Chlamydomonas reinhardtii CHLRE_15g635067v5 (PBP domain-containing protein)

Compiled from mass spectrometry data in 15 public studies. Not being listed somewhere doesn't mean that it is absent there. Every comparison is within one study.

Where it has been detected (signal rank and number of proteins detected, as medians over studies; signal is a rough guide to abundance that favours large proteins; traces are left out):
cultured cells  #780 of 2800 (13 studies, middle half 690 to 990)

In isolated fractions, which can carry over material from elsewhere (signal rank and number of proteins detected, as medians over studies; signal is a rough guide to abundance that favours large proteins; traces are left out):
cultured cells, membranes  #460 of 1800 (1 study)
cultured cells, thylakoids  #590 of 2200 (1 study)

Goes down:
high light for 24 h vs normal light — Chlamydomonas reinhardtii cells grown photoautotrophically in TP medium (strains CC-124, CC-125 and CC-4375 IFT46::YFP) — 2.4x (n=12)